LSM2 (U6 snRNA-associated Sm-like protein LSm2), Homo sapiens (entries 1 to 283 of 849)

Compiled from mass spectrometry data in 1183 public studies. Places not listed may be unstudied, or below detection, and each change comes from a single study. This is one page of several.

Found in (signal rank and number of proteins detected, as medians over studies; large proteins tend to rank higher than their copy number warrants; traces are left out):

2-cell embryo | no. 170 of 6100 (1 study)
germinal vesicle oocytes | no. 170 of 6000 (1 study)
blastocyst | no. 250 of 5800 (1 study)
Flp-In T-REx 293 cells | no. 450 of 8300 (1 study)
Mast97 cells | no. 500 of 8700 (1 study)
MDA-MB-415 cells | no. 340 of 4000 (1 study)
skin-derived mast cells | no. 360 of 4100 (1 study)
MAST109 cells | no. 530 of 8700 (1 study)
KCNR cells | no. 540 of 8700 (1 study)
SK-N-BE(2)-C cells | no. 400 of 4700 (1 study)
mobilized peripheral blood CD34+ cells | no. 540 of 8300 (1 study)
teratoma | no. 370 of 3400 (1 study)
leukemic stem/progenitor cells | no. 610 of 7800 (1 study)
OV81.2 cells | no. 600 of 7200 (1 study)
COR-L24 cells | no. 670 of 8500 (1 study)
HEK293 Flp-In cells | no. 690 of 8400 (1 study)
skin organoid epidermis | no. 640 of 7100 (1 study)
tonsil | no. 460 of 3600 (2 studies, 410 to 510)
naive T cells | no. 560 of 5400 (1 study)
Flp-In 293 cells | no. 680 of 7700 (1 study)
NCI-H660 cells | no. 760 of 9500 (1 study)
skin tumor | no. 640 of 6500 (1 study)
frontal lobe | no. 440 of 3000 (1 study)
ChiPS4 cells | no. 500 of 3900 (1 study)
CD8+ CAR-T cells | no. 650 of 6400 (1 study)
iPSC-derived dopaminergic neurons | no. 760 of 8800 (1 study)
HMy2.C1R cells | no. 720 of 7700 (1 study)
LP-1 cells | no. 740 of 8100 (1 study)
differentiated neural progenitor cells | no. 630 of 5900 (1 study)
hepatic progenitor cells | no. 480 of 3400 (1 study)
memory T cells | no. 610 of 5500 (1 study)
pluripotent stem cells | no. 640 of 5600 (1 study)
endometrium | no. 530 of 4000 (1 study)
mammary xenograft tumor (Homo sapiens with Mus musculus) | no. 780 of 8100 (1 study)
A375R cells | no. 660 of 5600 (1 study)
lung microvascular endothelial cells | no. 600 of 4600 (1 study)
IGROV1 cells | no. 670 of 5200 (1 study)
143B cells | no. 630 of 4500 (1 study)
1321N1 cells | no. 980 of 11000 (1 study)
lymphoma cell lines | no. 900 of 9100 (1 study)
OPM-2 cells | no. 860 of 8100 (1 study)
NT2 cells | no. 760 of 6100 (2 studies, 600 to 930)
BT40 cells | no. 670 of 4600 (1 study)
bone marrow plasma cells | no. 620 of 3900 (1 study)
QBI-293 cells | no. 830 of 7000 (1 study)
HCC1937 cells | no. 630 of 4100 (1 study)
hepatocyte-like cells | no. 590 of 3300 (1 study)
T-REx-293 cells | no. 880 of 7100 (2 studies, 630 to 1100)
mammary epithelial and breast cancer cell lines | no. 690 of 4300 (1 study)
ES-2 cells | no. 740 of 4800 (1 study)
SH-SY5Y cells | no. 930 of 7100 (15 studies, middle half 550 to 1800)
neural stem cells | no. 1000 of 8400 (2 studies, 760 to 1300)
IMR-90 cells | no. 960 of 7500 (1 study)
thymus | no. 620 of 3100 (1 study)
lung adenocarcinoma cells | no. 960 of 7100 (2 studies, 870 to 1100)
articular chondrocytes | no. 980 of 7200 (1 study)
colon cancer cells | no. 910 of 6100 (1 study)
OV231 cells | no. 1000 of 7200 (1 study)
KARPAS-45 cells | no. 700 of 3400 (1 study)
iPSC-derived cardiomyocyte differentiation culture | no. 800 of 4400 (1 study)
neural progenitor cells | no. 1100 of 7300 (3 studies, 260 to 2000)
medial ganglionic eminence | no. 340 of 760 (1 study)
SeAx cells | no. 730 of 3500 (1 study)
MelJuSo cells | no. 1000 of 6700 (1 study)
A2780 cells | no. 980 of 6100 (4 studies, 650 to 1800)
AML blasts | no. 960 of 5800 (2 studies, 630 to 1300)
SUM159PT cells | no. 980 of 6000 (4 studies, 690 to 1800)
Jurkat cells | no. 980 of 5900 (18 studies, middle half 790 to 1400)
anus | no. 650 of 2600 (1 study)
neuroblastoma cells | no. 670 of 2700 (2 studies, 570 to 760)
peripheral blood leukocytes | no. 820 of 4100 (1 study)
bone marrow stromal stem cells | no. 780 of 3700 (1 study)
striatum | no. 380 of 840 (1 study)
iPSC-derived endothelial cells | no. 1100 of 6700 (1 study)
A1847 cells | no. 870 of 4400 (1 study)
HT-29 cells | no. 1100 of 7500 (5 studies, 800 to 3500)
OVSAHO cells | no. 930 of 5000 (1 study)
chronic lymphocytic leukemia cells | no. 820 of 3800 (3 studies, 660 to 1800)
lateral ganglionic eminence | no. 370 of 770 (1 study)
KURAMOCHI cells | no. 960 of 5100 (1 study)
CD4+ CAR-T cells | no. 970 of 5100 (1 study)
peripheral blood leukemia cells | no. 1000 of 5600 (3 studies, 800 to 1500)
dorsal subventricular zone | no. 380 of 770 (1 study)
CD34+ hematopoietic stem/progenitor cells | no. 1200 of 7000 (1 study)
MEG-01 cells | no. 1200 of 7300 (2 studies, 880 to 1500)
KM12 cells | no. 1100 of 6700 (1 study)
CD4+ T cells | no. 1200 of 7700 (3 studies, 870 to 1600)
HK-2 cells | no. 960 of 4600 (2 studies, 480 to 1400)
T cells | no. 860 of 3700 (5 studies, 610 to 2600)
ALL-SIL cells | no. 810 of 3300 (1 study)
low-grade serous ovarian cancer cells | no. 820 of 3400 (1 study)
HEK293T cells (Homo sapiens with Severe acute respiratory syndrome coronavirus 2) | no. 1000 of 5200 (1 study)
cerebellar white matter | no. 420 of 890 (1 study)
induced pluripotent stem cells | no. 1200 of 7200 (19 studies, middle half 990 to 1500)
triple-negative breast cancer cells | no. 680 of 2300 (1 study)
BE(2)-C cells | no. 1100 of 5400 (2 studies, 960 to 1100)
Calu-3 cells (Homo sapiens with Severe acute respiratory syndrome coronavirus 2) | no. 1200 of 7400 (4 studies, 760 to 1800)
HMEC-1 cells | no. 820 of 3300 (1 study)
gingival crevicular fluid | no. 430 of 880 (1 study)
IMR-32 cells | no. 810 of 3200 (1 study)
iPSC-derived midbrain dopaminergic neurons | no. 1200 of 6800 (2 studies, 580 to 1800)
ventricular zone | no. 740 of 2600 (1 study)
AC16 cells | no. 1200 of 6500 (2 studies, 990 to 1400)
T-ALL cells | no. 1000 of 4800 (2 studies, 920 to 1100)
T47D cells | no. 900 of 3800 (7 studies, 370 to 2300)
Huh-7 Lunet cells | no. 760 of 2700 (1 study)
diffuse intrinsic pontine glioma cells | no. 750 of 2600 (1 study)
HMC3 cells | no. 1300 of 8100 (2 studies, 850 to 1800)
SUP-T1 cells | no. 770 of 2700 (2 studies, 400 to 1100)
kidney organoids | no. 920 of 3800 (2 studies, 690 to 1200)
KYSE-270 cells | no. 1400 of 8300 (1 study)
K562 cells | no. 1200 of 6000 (22 studies, middle half 900 to 1400)
LOUCY cells | no. 910 of 3600 (1 study)
SK-MEL-239 cells | no. 1000 of 4700 (1 study)
THP-1 cells (Homo sapiens with Semliki Forest virus) | no. 1100 of 4900 (1 study)
PEER cells | no. 890 of 3400 (1 study)
OVCAR-3 cells | no. 1300 of 7300 (3 studies, 750 to 1400)
colorectal cancer organoids | no. 1200 of 6200 (3 studies, 1100 to 3100)
LNCaP cells | no. 1200 of 6000 (7 studies, 490 to 1600)
OCI-AML3 cells | no. 1000 of 4300 (3 studies, 810 to 2900)
melanoma tumor | no. 810 of 2700 (1 study)
N/TERT-1 keratinocytes | no. 1300 of 6900 (1 study)
P12-ICHIKAWA cells | no. 900 of 3300 (1 study)
placenta | no. 710 of 2100 (2 studies, 550 to 870)
SK-N-SH cells | no. 900 of 3300 (1 study)
HUVEC-CS cells | no. 1200 of 5900 (1 study)
Ramos cells | no. 1100 of 4500 (5 studies, 560 to 2300)
NIH:OVCAR-3 cells | no. 1100 of 4900 (1 study)
MV4-11 cells | no. 1300 of 6300 (6 studies, 510 to 2400)
vertebral bone marrow | no. 440 of 760 (1 study)
HEK293T cells | no. 1200 of 5400 (43 studies, middle half 850 to 1900)
ovarian tumor | no. 1400 of 7300 (3 studies, 1300 to 1700)
SK-N-BE(2) cells | no. 1300 of 6600 (2 studies, 1300 to 1400)
EGI-1 cells | no. 1200 of 5800 (1 study)
CCRF-CEM cells | no. 980 of 3600 (1 study)
SaOS-2 cells | no. 1200 of 5400 (2 studies, 520 to 1900)
TT cells | no. 1500 of 8100 (1 study)
MKN cells | no. 780 of 2200 (1 study)
HEK293 cells | no. 1300 of 5700 (48 studies, middle half 970 to 1700)
Calu-3 cells | no. 1400 of 7400 (2 studies, 900 to 2000)
mature monocyte-derived dendritic cells | no. 1000 of 3800 (1 study)
lentoid bodies | no. 1600 of 8700 (1 study)
T24 cells | no. 1500 of 7700 (2 studies, 830 to 2100)
NT2-D1 cells | no. 1200 of 4800 (1 study)
H460 cells | no. 1200 of 4800 (2 studies, 1000 to 1300)
JHOC-5 cells | no. 1400 of 6900 (2 studies, 910 to 1900)
conventional CD4+ T cells | no. 920 of 3000 (1 study)
SKOV3-IP1 cells | no. 1300 of 6300 (1 study)
SW620 cells | no. 1200 of 5000 (4 studies, 940 to 1900)
DU145 cells | no. 1300 of 6200 (2 studies, 750 to 1900)
H4 cells | no. 1200 of 5100 (1 study)
A431 cells | no. 1300 of 6200 (4 studies, 400 to 1900)
THP-1 macrophages (Homo sapiens with Vaccinia virus) | no. 1400 of 7200 (1 study)
HSB-2 cells | no. 980 of 3300 (1 study)
brain organoids (Homo sapiens with Oropouche virus) | no. 1200 of 5200 (1 study)
induced neurons | no. 1300 of 5900 (5 studies, 640 to 2600)
HPB-ALL cells | no. 980 of 3200 (1 study)
hTERT RPE-1 cells | no. 1500 of 7100 (3 studies, 1200 to 3100)
iPSC-derived neural stem cells (Homo sapiens with Dengue virus) | no. 670 of 1500 (1 study)
MNT-1 cells | no. 1300 of 5800 (2 studies, 840 to 1800)
regulatory T cells | no. 970 of 3100 (1 study)
iPSC-derived macrophages | no. 1500 of 7200 (2 studies, 1300 to 1700)
oocytes | no. 760 of 1900 (1 study)
SK-N-SH cells (Homo sapiens with West Nile virus) | no. 1000 of 3200 (1 study)
pancreatic cancer cells | no. 1400 of 6300 (3 studies, 930 to 3700)
CD3+ T cells | no. 980 of 3100 (1 study)
LS174T cells | no. 1200 of 4700 (2 studies, 1000 to 1400)
Panc-1 cells | no. 1400 of 5900 (7 studies, 950 to 3000)
cultured cancer cells | no. 1600 of 8300 (1 study)
H1975 cells | no. 970 of 3000 (1 study)
pancreatic cancer cell lines | no. 1100 of 3500 (1 study)
adrenal medulla | no. 880 of 2400 (1 study)
embryonic stem cells | no. 1500 of 7100 (6 studies, 420 to 2800)
subplate | no. 520 of 830 (1 study)
iPS cells | no. 1100 of 3800 (4 studies, 570 to 1700)
melanoma | no. 1500 of 7300 (3 studies, 1300 to 2300)
skin mast cells | no. 970 of 2900 (1 study)
SK-N-SH cells (Homo sapiens with Japanese encephalitis virus) | no. 1000 of 3200 (1 study)
sputum | no. 920 of 2600 (1 study)
monocyte-derived mature dendritic cells | no. 1100 of 3900 (1 study)
U1 cells (Homo sapiens with Human immunodeficiency virus 1) | no. 1500 of 6400 (1 study)
umbilical vein endothelial cells | no. 1300 of 5400 (5 studies, 770 to 1700)
SW1463 cells | no. 1700 of 8600 (1 study)
dermal interstitial fluid | no. 550 of 900 (1 study)
MOLT-16 cells | no. 1100 of 3400 (1 study)
Huh7 xenograft tumor (Homo sapiens with Mus musculus) | no. 1200 of 4400 (1 study)
acute myeloid leukemia cells | no. 1200 of 4300 (1 study)
SK-MEL-147 cells | no. 1700 of 8000 (1 study)
microglia | no. 1600 of 7200 (1 study)
SCaBER cells | no. 1400 of 5400 (1 study)
RPE1 cells | no. 1300 of 4600 (3 studies, 880 to 2300)
PSN1 cells | no. 1800 of 8900 (1 study)
SK-N-BE(2) cells (Homo sapiens with Human alphaherpesvirus 3) | no. 1400 of 5600 (1 study)
A375 cells | no. 1500 of 6000 (13 studies, middle half 1300 to 2200)
liver metastasis | no. 1600 of 7000 (1 study)
MCF-7 cells | no. 1300 of 4400 (34 studies, middle half 890 to 1900)
THP-1 cells | no. 1300 of 5000 (16 studies, middle half 910 to 2100)
HFF-1 cells | no. 1400 of 5400 (3 studies, 1100 to 1600)
iPSC-derived neural stem cells | no. 740 of 1500 (1 study)
adipose tissue mast cells | no. 1000 of 3000 (1 study)
stratum corneum | no. 1100 of 3500 (1 study)
CuFi-5 cells | no. 1200 of 3700 (1 study)
CD8+ T cells | no. 1000 of 2800 (2 studies, 830 to 1200)
glioblastoma stem cells | no. 1100 of 3400 (1 study)
iPSC-derived cardiomyocytes | no. 1500 of 6000 (7 studies, 440 to 3900)
SNU-C5 cells (Homo sapiens with Escherichia coli) | no. 1800 of 9100 (1 study)
CD4+CCR6+ T cells | no. 1400 of 5000 (1 study)
NUGC cells | no. 910 of 2200 (1 study)
ovary | no. 1200 of 3600 (2 studies, 1100 to 1200)
HGEK-16 gingival keratinocytes (Homo sapiens with Aggregatibacter actinomycetemcomitans) | no. 1100 of 3300 (1 study)
HT-1080 cells | no. 1400 of 5000 (5 studies, 1000 to 2900)
intestine | no. 900 of 2200 (1 study)
EA.hy926 cells | no. 1700 of 7900 (2 studies, 1500 to 1900)
THP-1 macrophages | no. 1300 of 4800 (9 studies, middle half 1100 to 1700)
MOLT-4 cells | no. 1400 of 5600 (2 studies, 1400 to 1500)
imBMEP-A cells | no. 1100 of 3500 (1 study)
cortical plate | no. 980 of 2600 (1 study)
glioblastoma primary cells | no. 1100 of 3200 (1 study)
induced regulatory T cells | no. 1100 of 3500 (1 study)
colorectal tumor | no. 1400 of 5100 (4 studies, 980 to 1900)
patient-derived glioblastoma cells | no. 1200 of 4100 (1 study)
Hep3B2.1-7 cells | no. 1600 of 6600 (1 study)
umbilical cord blood | no. 910 of 2200 (1 study)
HAP1 cells | no. 1600 of 7000 (12 studies, middle half 880 to 2400)
NCI-H292 cells | no. 1500 of 6000 (1 study)
Huh7 cells | no. 1700 of 7300 (10 studies, middle half 1200 to 2000)
Ishikawa cells | no. 1400 of 5400 (2 studies, 1400 to 1500)
WM-266-4 cells | no. 980 of 2500 (1 study)
coronary artery endothelial cells | no. 1200 of 3900 (4 studies, 550 to 1700)
peripheral blood AML blasts | no. 1500 of 5500 (1 study)
peripheral blood mononuclear cells | no. 1500 of 6100 (4 studies, 820 to 3400)
iPSC-derived cortical neurons | no. 1500 of 5500 (2 studies, 970 to 2000)
SU.86.86 cells | no. 1800 of 7900 (1 study)
aortic valve | no. 1200 of 3800 (1 study)
AMO-1 cells | no. 1400 of 5300 (1 study)
MOLM-13 cells | no. 1700 of 7600 (2 studies, 1000 to 2500)
AML cells | no. 1500 of 5800 (4 studies, 650 to 2800)
jejunal enteroids | no. 1600 of 6700 (1 study)
adrenal gland | no. 1600 of 6300 (3 studies, 1100 to 2100)
HFFF-TERT fibroblasts (Homo sapiens with human cytomegalovirus) | no. 1500 of 5800 (1 study)
dental pulp stem cells | no. 1300 of 4400 (1 study)
HFE cells | no. 830 of 1700 (1 study)
brain microvascular endothelial cells | no. 1400 of 4900 (5 studies, 1200 to 2300)
hematopoietic stem cells | no. 1200 of 3500 (1 study)
N/TERT keratinocytes | no. 1400 of 4700 (1 study)
RKO cells | no. 1500 of 5600 (8 studies, middle half 1300 to 2200)
HaCaT cells | no. 1500 of 5800 (5 studies, 710 to 2600)
vertebra | no. 1500 of 5700 (1 study)
bone marrow mesenchymal progenitor cells | no. 1200 of 3500 (1 study)
iPSC-derived podocytes | no. 1200 of 3400 (1 study)
TIG-3 cells | no. 1700 of 6700 (1 study)
heart | no. 1300 of 4200 (3 studies, 1000 to 2600)
glioblastoma cells | no. 1600 of 6400 (5 studies, 1000 to 2300)
U2OS cells | no. 1500 of 5200 (18 studies, middle half 1200 to 2400)
Panc 10.05 cells | no. 1500 of 5500 (1 study)
jejunal mucosa | no. 1600 of 6400 (1 study)
SNU-C5 cells | no. 1800 of 8000 (1 study)
WM239A cells | no. 1700 of 7200 (1 study)
OE33 cells | no. 1400 of 4600 (2 studies, 980 to 1800)
H1299 cells | no. 1800 of 7300 (3 studies, 940 to 4000)
cerebellar cortex | no. 700 of 1100 (2 studies, 420 to 990)
NCI-H1650 cells | no. 1200 of 3300 (1 study)
GP2d cells | no. 1600 of 6200 (1 study)
PEO1 cells | no. 1700 of 6300 (1 study)
AsPC-1 cells | no. 1300 of 4000 (3 studies, 1100 to 1800)
low-density neutrophils | no. 1200 of 3200 (1 study)
SW1990 cells | no. 1800 of 7000 (1 study)
platelets | no. 1200 of 3500 (3 studies, 1200 to 2500)
HFF-1 cells (Homo sapiens with Monkeypox virus) | no. 1200 of 3000 (1 study)
seminal vesicle | no. 900 of 1800 (1 study)
epidermis of skin equivalent | no. 1300 of 3700 (1 study)
NB1 cells | no. 1900 of 8300 (2 studies, 870 to 3000)
293T cells | no. 1600 of 5400 (2 studies, 1100 to 2000)
placenta barrier model | no. 1800 of 7000 (1 study)
H1688 cells | no. 990 of 2200 (1 study)
right atrial appendage | no. 1300 of 3900 (1 study)
carotid artery | no. 990 of 2200 (1 study)
HFF-1 cells (Homo sapiens with Human betaherpesvirus 5) | no. 1500 of 5100 (1 study)
C3A cells | no. 1300 of 3400 (1 study)
exocrine pancreas | no. 1600 of 5800 (2 studies, 510 to 2700)
SGBS preadipocytes | no. 1100 of 2600 (1 study)
MM.1S cells | no. 1600 of 5600 (8 studies, middle half 960 to 2300)
monocyte-derived mature dendritic cells (Homo sapiens with Human alphaherpesvirus 1) | no. 1300 of 3900 (1 study)